Toxoplasma gondii TGGT1_220890 (Transmembrane protein)

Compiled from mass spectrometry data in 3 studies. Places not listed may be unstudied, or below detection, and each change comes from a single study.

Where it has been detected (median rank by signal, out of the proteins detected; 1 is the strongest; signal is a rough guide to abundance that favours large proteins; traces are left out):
• cultured cells  rank 1000 of 2600 (1 study)
• tachyzoites  rank 1900 of 4800 (2 studies, 1800 to 1900)

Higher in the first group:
• Toxoplasma gondii GT1 tachyzoites purified from infected human foreskin fibroblast cultures | iron depletion (deferoxamine) vs control | 1.7× (n=3)